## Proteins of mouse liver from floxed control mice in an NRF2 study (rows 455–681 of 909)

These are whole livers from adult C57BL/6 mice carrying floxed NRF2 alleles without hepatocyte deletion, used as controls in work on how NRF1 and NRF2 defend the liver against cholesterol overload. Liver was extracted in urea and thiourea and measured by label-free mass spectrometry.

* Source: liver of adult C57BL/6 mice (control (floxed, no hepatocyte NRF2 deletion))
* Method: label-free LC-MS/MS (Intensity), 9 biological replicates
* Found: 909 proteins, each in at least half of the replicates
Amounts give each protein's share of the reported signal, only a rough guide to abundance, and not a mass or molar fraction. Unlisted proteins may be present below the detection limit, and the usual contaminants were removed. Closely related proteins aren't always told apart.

Selenbp1 (Methanethiol oxidase): 210 ppm, seen in 7 of 9; Ganab (Neutral alpha-glucosidase AB): 210 ppm, seen in 7 of 9; Rpl27a (Large ribosomal subunit protein uL15): 210 ppm, seen in 7 of 9; Amacr (Alpha-methylacyl-CoA racemase): 210 ppm; H1-4 (Histone H1.4): 210 ppm, seen in 7 of 9; Sephs2 (Selenide, water dikinase 2): 210 ppm; Rps5 (Small ribosomal subunit protein uS7): 210 ppm, seen in 7 of 9; Gldc (Glycine dehydrogenase (decarboxylating), mitochondrial): 210 ppm, seen in 7 of 9; Mup3 (Major urinary protein 3): 210 ppm, seen in 7 of 9; Trap1 (Heat shock protein 75 kDa, mitochondrial): 210 ppm, seen in 8 of 9; Arf5 (ADP-ribosylation factor 5): 210 ppm; Fabp2 (Fatty acid-binding protein, intestinal): 200 ppm, seen in 7 of 9; Pbld1 (Phenazine biosynthesis-like domain-containing protein 1): 200 ppm, seen in 8 of 9; Ndufa8 (NADH dehydrogenase [ubiquinone] 1 alpha subcomplex subunit 8): 200 ppm.
Rpl6 (Large ribosomal subunit protein eL6): 200 ppm; Gys2 (Glycogen [starch] synthase, liver): 200 ppm, seen in 6 of 9; Psma4 (Proteasome subunit alpha type-4): 200 ppm; Gchfr (GTP cyclohydrolase 1 feedback regulatory protein): 200 ppm, seen in 7 of 9; Hsd3b5 (NADPH-dependent 3-keto-steroid reductase Hsd3b5): 200 ppm, seen in 6 of 9; Kmo (Kynurenine 3-monooxygenase): 200 ppm; Ech1 (Delta(3,5)-Delta(2,4)-dienoyl-CoA isomerase, mitochondrial): 200 ppm; Ndufa10 (NADH dehydrogenase [ubiquinone] 1 alpha subcomplex subunit 10, mitochondrial): 200 ppm, seen in 8 of 9; Gclc (Glutamate--cysteine ligase catalytic subunit): 190 ppm, seen in 8 of 9; Apoa2 (Apolipoprotein A-II): 190 ppm, seen in 7 of 9; Tars1 (Threonine--tRNA ligase 1, cytoplasmic): 190 ppm, seen in 7 of 9; Acot1/Acot2 (Acyl-coenzyme A thioesterase 1): 190 ppm, seen in 8 of 9; Acad11 (Acyl-CoA dehydrogenase family member 11): 190 ppm, seen in 8 of 9; Pls3 (Plastin-3): 190 ppm, seen in 7 of 9.
Rpl7 (Large ribosomal subunit protein uL30): 190 ppm, seen in 7 of 9; Actr3 (Actin-related protein 3): 190 ppm, seen in 7 of 9; Atp5mg (ATP synthase F(0) complex subunit g, mitochondrial): 190 ppm, seen in 6 of 9; Gatd3 (Glutamine amidotransferase-like class 1 domain-containing protein 3, mitochondrial): 190 ppm; Psma6 (Proteasome subunit alpha type-6): 180 ppm, seen in 8 of 9; Gstt3 (Glutathione S-transferase theta-3): 180 ppm, seen in 8 of 9; Uqcrb (Cytochrome b-c1 complex subunit 7): 180 ppm, seen in 8 of 9; Lonp1 (Lon protease homolog, mitochondrial): 180 ppm, seen in 7 of 9; Rps13 (Small ribosomal subunit protein uS15): 180 ppm, seen in 7 of 9; Psma7/Psma8 (Proteasome subunit alpha type-7): 180 ppm, seen in 7 of 9; Cpt1a (Carnitine O-palmitoyltransferase 1, liver isoform): 180 ppm, seen in 6 of 9; Mup2 (Major urinary protein 2): 180 ppm; Rpl19 (Large ribosomal subunit protein eL19): 180 ppm, seen in 8 of 9; Plin2 (Perilipin-2): 180 ppm, seen in 8 of 9.
Hspa4 (Heat shock 70 kDa protein 4): 180 ppm; Gamt (Guanidinoacetate N-methyltransferase): 180 ppm, seen in 8 of 9; Rps17 (Small ribosomal subunit protein eS17): 180 ppm, seen in 7 of 9; Kyat3 (Kynurenine--oxoglutarate transaminase 3): 180 ppm; Aldh5a1 (Succinate-semialdehyde dehydrogenase, mitochondrial): 180 ppm, seen in 7 of 9; Rab1a (Ras-related protein Rab-1A): 180 ppm, seen in 8 of 9; Dstn (Destrin): 180 ppm, seen in 8 of 9; Acy3 (N-acyl-aromatic-L-amino acid amidohydrolase (carboxylate-forming)): 170 ppm, seen in 8 of 9; Eef1b (Elongation factor 1-beta): 170 ppm, seen in 8 of 9; Rps14 (Small ribosomal subunit protein uS11): 170 ppm; Canx (Calnexin): 170 ppm, seen in 6 of 9; Tuba1b (Tubulin alpha-1B chain): 170 ppm; Coq8a (Atypical kinase COQ8A, mitochondrial): 170 ppm; Rpl27 (Large ribosomal subunit protein eL27): 170 ppm, seen in 8 of 9.
Gpt2 (Alanine aminotransferase 2): 170 ppm, seen in 7 of 9; Ddah1 (N(G),N(G)-dimethylarginine dimethylaminohydrolase 1): 170 ppm, seen in 8 of 9; Atp5mk (ATP synthase F(0) complex subunit k, mitochondrial): 170 ppm, seen in 8 of 9; Cmbl (Carboxymethylenebutenolidase homolog): 160 ppm, seen in 6 of 9; Hebp1 (Heme-binding protein 1): 160 ppm, seen in 7 of 9; Dlat (Dihydrolipoyllysine-residue acetyltransferase component of pyruvate dehydrogenase complex, mitochondrial): 160 ppm, seen in 8 of 9; Pabpc1 (Polyadenylate-binding protein 1): 160 ppm, seen in 8 of 9; Hsd17b11 (Estradiol 17-beta-dehydrogenase 11): 160 ppm, seen in 8 of 9; Acaca (Acetyl-CoA carboxylase 1): 160 ppm, seen in 7 of 9; Tpt1 (Translationally-controlled tumor protein): 160 ppm, seen in 7 of 9; Vdac3 (Non-selective voltage-gated ion channel VDAC3): 160 ppm; Rps12 (Small ribosomal subunit protein eS12): 160 ppm, seen in 7 of 9; Rpl10a (Large ribosomal subunit protein uL1): 160 ppm, seen in 7 of 9; Pdha1 (Pyruvate dehydrogenase E1 component subunit alpha, somatic form, mitochondrial): 160 ppm.
Tpm3 (Tropomyosin alpha-3 chain): 160 ppm, seen in 7 of 9; Ptges3 (Prostaglandin E synthase 3): 150 ppm, seen in 7 of 9; Slc25a20 (Mitochondrial carnitine/acylcarnitine carrier protein): 150 ppm, seen in 7 of 9; Lypla1 (Acyl-protein thioesterase 1): 150 ppm, seen in 8 of 9; Bckdhb (2-oxoisovalerate dehydrogenase subunit beta, mitochondrial): 150 ppm, seen in 8 of 9; Lrpprc (Leucine-rich PPR motif-containing protein, mitochondrial): 150 ppm, seen in 8 of 9; Keg1 (Glycine N-acyltransferase-like protein Keg1): 150 ppm, seen in 7 of 9; Rpl9 (Large ribosomal subunit protein uL6): 150 ppm, seen in 8 of 9; Nqo2 (Ribosyldihydronicotinamide dehydrogenase [quinone]): 150 ppm, seen in 8 of 9; Rpl18a (Large ribosomal subunit protein eL20): 150 ppm, seen in 7 of 9; Rpl24 (Large ribosomal subunit protein eL24): 150 ppm, seen in 8 of 9; Ywhab (14-3-3 protein beta/alpha): 150 ppm, seen in 7 of 9; Rps25 (Small ribosomal subunit protein eS25): 150 ppm, seen in 7 of 9; Taldo1 (Transaldolase): 150 ppm.
Serpina3k/Serpina3m (Serine protease inhibitor A3K): 150 ppm, seen in 6 of 9; Cct2 (T-complex protein 1 subunit beta): 140 ppm; Ethe1 (Persulfide dioxygenase ETHE1, mitochondrial): 140 ppm, seen in 6 of 9; Hyou1 (Hypoxia up-regulated protein 1): 140 ppm, seen in 6 of 9; Rpl8 (Large ribosomal subunit protein uL2): 140 ppm, seen in 7 of 9; Fabp5 (Fatty acid-binding protein 5): 140 ppm; Uqcrh (Cytochrome b-c1 complex subunit 6, mitochondrial): 140 ppm, seen in 7 of 9; Rnh1 (Ribonuclease inhibitor): 140 ppm, seen in 7 of 9; Txnrd1 (Thioredoxin reductase 1, cytoplasmic): 140 ppm, seen in 8 of 9; Prkcsh (Glucosidase 2 subunit beta): 140 ppm, seen in 8 of 9; Bpnt1 (3'(2'),5'-bisphosphate nucleotidase 1): 140 ppm, seen in 7 of 9; Fgg (Fibrinogen gamma chain): 140 ppm, seen in 8 of 9; Hnrnpf (Heterogeneous nuclear ribonucleoprotein F): 130 ppm, seen in 8 of 9; Sdhc (Succinate dehydrogenase cytochrome b560 subunit, mitochondrial): 130 ppm, seen in 8 of 9.
Lactb2 (Endoribonuclease LACTB2): 130 ppm, seen in 6 of 9; Ndufa13 (NADH dehydrogenase [ubiquinone] 1 alpha subcomplex subunit 13): 130 ppm, seen in 8 of 9; Acsm5 (Acyl-coenzyme A synthetase ACSM5, mitochondrial): 130 ppm, seen in 7 of 9; Gls2 (Glutaminase liver isoform, mitochondrial): 130 ppm, seen in 8 of 9; Myl6 (Myosin light polypeptide 6): 130 ppm, seen in 8 of 9; Cyp2c70 (Cytochrome P450 2C70): 130 ppm, seen in 8 of 9; Tecr (Very-long-chain enoyl-CoA reductase): 130 ppm, seen in 6 of 9; Rps20 (Small ribosomal subunit protein uS10): 130 ppm, seen in 6 of 9; Rplp1 (Large ribosomal subunit protein P1): 130 ppm, seen in 8 of 9; Ndufv2 (NADH dehydrogenase [ubiquinone] flavoprotein 2, mitochondrial): 130 ppm; H6pd (GDH/6PGL endoplasmic bifunctional protein): 130 ppm, seen in 7 of 9; Gc (Vitamin D-binding protein): 130 ppm, seen in 6 of 9; Coasy (Bifunctional coenzyme A synthase): 130 ppm, seen in 6 of 9; Rps26 (Small ribosomal subunit protein eS26): 120 ppm, seen in 8 of 9.
Gsto1 (Glutathione S-transferase omega-1): 120 ppm, seen in 7 of 9; Mmut (Methylmalonyl-CoA mutase, mitochondrial): 120 ppm; Abcb11 (Bile salt export pump): 120 ppm, seen in 8 of 9; Arpc4 (Actin-related protein 2/3 complex subunit 4): 120 ppm, seen in 7 of 9; Naxe (NAD(P)H-hydrate epimerase): 120 ppm, seen in 8 of 9; Gcat (2-amino-3-ketobutyrate coenzyme A ligase, mitochondrial): 120 ppm, seen in 7 of 9; Vdac2 (Non-selective voltage-gated ion channel VDAC2): 120 ppm, seen in 8 of 9; Ssr4 (Translocon-associated protein subunit delta): 120 ppm; Tln1 (Talin-1): 120 ppm, seen in 8 of 9; Slco1b2 (Solute carrier organic anion transporter family member 1B2): 120 ppm, seen in 7 of 9; Rpl14 (Large ribosomal subunit protein eL14): 120 ppm; Gcsh (Glycine cleavage system H protein, mitochondrial): 120 ppm, seen in 7 of 9; Rpl32 (Large ribosomal subunit protein eL32): 120 ppm, seen in 6 of 9; Rpl17 (Large ribosomal subunit protein uL22): 120 ppm, seen in 7 of 9.
Cct5 (T-complex protein 1 subunit epsilon): 120 ppm, seen in 7 of 9; Ldhd (Probable D-lactate dehydrogenase, mitochondrial): 120 ppm, seen in 7 of 9; Eprs1 (Bifunctional glutamate/proline--tRNA ligase): 120 ppm, seen in 7 of 9; Cyp2a5/Cyp2a4 (Cytochrome P450 2A5): 110 ppm, seen in 6 of 9; Phyh (Phytanoyl-CoA dioxygenase, peroxisomal): 110 ppm, seen in 6 of 9; Cyp2c40 (Cytochrome P450 2C40): 110 ppm, seen in 7 of 9; Vwa8 (von Willebrand factor A domain-containing protein 8): 110 ppm, seen in 7 of 9; Apoa4 (Apolipoprotein A-IV): 110 ppm, seen in 7 of 9; Uqcrq (Cytochrome b-c1 complex subunit 8): 110 ppm, seen in 7 of 9; Actr2 (Actin-related protein 2): 110 ppm, seen in 7 of 9; Mccc2 (Methylcrotonoyl-CoA carboxylase beta chain, mitochondrial): 110 ppm, seen in 8 of 9; Cpox (Oxygen-dependent coproporphyrinogen-III oxidase, mitochondrial): 110 ppm, seen in 7 of 9; Nme1 (Nucleoside diphosphate kinase A): 110 ppm; Crot (Peroxisomal carnitine O-octanoyltransferase): 110 ppm, seen in 7 of 9.
Dhfr (Dihydrofolate reductase): 110 ppm, seen in 6 of 9; Iigp1 (Interferon-inducible GTPase 1): 110 ppm, seen in 6 of 9; Fga (Fibrinogen alpha chain): 110 ppm, seen in 7 of 9; Nat8f2 (N-acetyltransferase family 8 member 2): 110 ppm, seen in 7 of 9; Rps27 (Small ribosomal subunit protein eS27): 110 ppm, seen in 6 of 9; Eif3f (Eukaryotic translation initiation factor 3 subunit F): 110 ppm, seen in 8 of 9; Blvrb (Flavin reductase (NADPH)): 110 ppm, seen in 7 of 9; Xylb (Xylulose kinase): 110 ppm, seen in 7 of 9; Acss2 (Acetyl-coenzyme A synthetase, cytoplasmic): 110 ppm, seen in 8 of 9; Sfxn3 (Sideroflexin-3): 110 ppm, seen in 8 of 9; Entpd5 (Ectonucleoside triphosphate diphosphohydrolase 5): 110 ppm, seen in 7 of 9; Atp5mj (ATP synthase F(0) complex subunit j, mitochondrial): 100 ppm, seen in 5 of 9; Ube2n (Ubiquitin-conjugating enzyme E2 N): 100 ppm, seen in 6 of 9; Hsd17b8 ((3R)-3-hydroxyacyl-CoA dehydrogenase): 100 ppm, seen in 7 of 9.
Galm (Galactose mutarotase): 100 ppm, seen in 6 of 9; Cct6a (T-complex protein 1 subunit zeta): 100 ppm, seen in 7 of 9; Lman1 (Protein ERGIC-53): 100 ppm, seen in 7 of 9; Fech (Ferrochelatase, mitochondrial): 100 ppm, seen in 7 of 9; Pnpo (Pyridoxine-5'-phosphate oxidase): 100 ppm, seen in 6 of 9; Ddx3y/D1Pas1/Ddx3x (ATP-dependent RNA helicase DDX3Y): 100 ppm, seen in 8 of 9; Rpl38 (Large ribosomal subunit protein eL38): 100 ppm, seen in 8 of 9; Rpl28 (Large ribosomal subunit protein eL28): 100 ppm, seen in 5 of 9; Papss2 (Bifunctional 3'-phosphoadenosine 5'-phosphosulfate synthase 2): 100 ppm, seen in 7 of 9; Nit1 (Deaminated glutathione amidase): 100 ppm, seen in 6 of 9; Cbr4 (3-oxoacyl-[acyl-carrier-protein] reductase): 99 ppm, seen in 8 of 9; Gstt2 (Glutathione S-transferase theta-2): 99 ppm, seen in 8 of 9; Naprt (Nicotinate phosphoribosyltransferase): 98 ppm, seen in 7 of 9; Myl12b/Myl9 (Myosin regulatory light chain 12B): 98 ppm, seen in 8 of 9.
Shpk (Sedoheptulokinase): 98 ppm, seen in 7 of 9; Ces2c (Acylcarnitine hydrolase): 98 ppm, seen in 7 of 9; Glod4 (Glyoxalase domain-containing protein 4): 98 ppm, seen in 7 of 9; Sult2a1/Sult2a2 (Sulfotransferase 2A1): 97 ppm, seen in 6 of 9; Psma2 (Proteasome subunit alpha type-2): 97 ppm, seen in 7 of 9; Psmb2 (Proteasome subunit beta type-2): 97 ppm, seen in 7 of 9; Ndufa12 (NADH dehydrogenase [ubiquinone] 1 alpha subcomplex subunit 12): 97 ppm, seen in 6 of 9; Cox5b (Cytochrome c oxidase subunit 5B, mitochondrial): 97 ppm, seen in 6 of 9; Tmem205 (Transmembrane protein 205): 96 ppm, seen in 6 of 9; Psmd11 (26S proteasome non-ATPase regulatory subunit 11): 94 ppm, seen in 7 of 9; Nipsnap3b (Protein NipSnap homolog 3B): 93 ppm, seen in 7 of 9; Rps21 (Small ribosomal subunit protein eS21): 92 ppm, seen in 6 of 9; Rps24 (Small ribosomal subunit protein eS24): 92 ppm, seen in 7 of 9; Asgr1 (Asialoglycoprotein receptor 1): 92 ppm, seen in 7 of 9.
Slc2a2 (Solute carrier family 2, facilitated glucose transporter member 2): 91 ppm, seen in 8 of 9; Capza2 (F-actin-capping protein subunit alpha-2): 90 ppm, seen in 7 of 9; Cndp2 (Cytosolic non-specific dipeptidase): 90 ppm, seen in 6 of 9; Psmd2 (26S proteasome non-ATPase regulatory subunit 2): 88 ppm, seen in 8 of 9; Sec23a (Protein transport protein Sec23A): 88 ppm, seen in 5 of 9; Echdc3 (Enoyl-CoA hydratase domain-containing protein 3, mitochondrial): 88 ppm, seen in 8 of 9; Psma3 (Proteasome subunit alpha type-3): 87 ppm, seen in 7 of 9; Anp32a (Acidic leucine-rich nuclear phosphoprotein 32 family member A): 87 ppm, seen in 7 of 9; Nadk2 (NAD kinase 2, mitochondrial): 87 ppm, seen in 8 of 9; Dad1 (Dolichyl-diphosphooligosaccharide--protein glycosyltransferase subunit DAD1): 86 ppm, seen in 7 of 9; Ssr1 (Translocon-associated protein subunit alpha): 85 ppm, seen in 7 of 9; Cnpy2 (Protein canopy homolog 2): 85 ppm, seen in 7 of 9; Rpl21 (Large ribosomal subunit protein eL21): 84 ppm, seen in 6 of 9; Scd1/Scd2/Scd3 (Acyl-CoA desaturase 1): 82 ppm, seen in 5 of 9.
Xdh (Xanthine dehydrogenase/oxidase): 82 ppm, seen in 7 of 9; Ap2a2 (AP-2 complex subunit alpha-2): 81 ppm, seen in 6 of 9; Cox6a1 (Cytochrome c oxidase subunit 6A1, mitochondrial): 81 ppm, seen in 5 of 9; Hacd3 (Very-long-chain (3R)-3-hydroxyacyl-CoA dehydratase 3): 81 ppm, seen in 8 of 9; Naca (Nascent polypeptide-associated complex subunit alpha): 80 ppm, seen in 7 of 9; Psap (Prosaposin): 80 ppm, seen in 7 of 9; Eif2s1 (Eukaryotic translation initiation factor 2 subunit 1): 80 ppm, seen in 8 of 9; Mettl26 (Methyltransferase-like 26): 80 ppm, seen in 6 of 9; Macroh2a1 (Core histone macro-H2A.1): 79 ppm, seen in 6 of 9; Lipa (Lysosomal acid lipase/cholesteryl ester hydrolase): 78 ppm, seen in 7 of 9; Rab14 (Ras-related protein Rab-14): 78 ppm, seen in 7 of 9; Sec61b (Protein transport protein Sec61 subunit beta): 78 ppm, seen in 5 of 9; Mtch2 (Mitochondrial carrier homolog 2): 77 ppm, seen in 7 of 9; Gclm (Glutamate--cysteine ligase regulatory subunit): 77 ppm, seen in 6 of 9.
Ncl (Nucleolin): 77 ppm, seen in 8 of 9; Psmb4 (Proteasome subunit beta type-4): 76 ppm, seen in 7 of 9; Psmc2 (26S proteasome regulatory subunit 7): 76 ppm, seen in 7 of 9; Stt3a (Dolichyl-diphosphooligosaccharide--protein glycosyltransferase subunit STT3A): 76 ppm, seen in 7 of 9; Lta4h (Leukotriene A-4 hydrolase): 75 ppm, seen in 7 of 9; Glrx5 (Glutaredoxin-related protein 5, mitochondrial): 75 ppm, seen in 6 of 9; Lcp1 (Plastin-2): 75 ppm, seen in 5 of 9; Dnaja1 (DnaJ homolog subfamily A member 1): 75 ppm, seen in 6 of 9; Ndufb5 (NADH dehydrogenase [ubiquinone] 1 beta subcomplex subunit 5, mitochondrial): 74 ppm, seen in 6 of 9; Surf4 (Surfeit locus protein 4): 74 ppm, seen in 6 of 9; Psma1 (Proteasome subunit alpha type-1): 74 ppm, seen in 5 of 9; Psmc6 (26S proteasome regulatory subunit 10B): 74 ppm, seen in 7 of 9; Cyp2c37 (Cytochrome P450 2C37): 74 ppm, seen in 8 of 9; Stip1 (Stress-induced-phosphoprotein 1): 73 ppm, seen in 6 of 9.
Kynu (Kynureninase): 73 ppm, seen in 7 of 9; Bbox1 (Gamma-butyrobetaine dioxygenase): 73 ppm, seen in 7 of 9; Tcp1 (T-complex protein 1 subunit alpha): 72 ppm, seen in 6 of 9.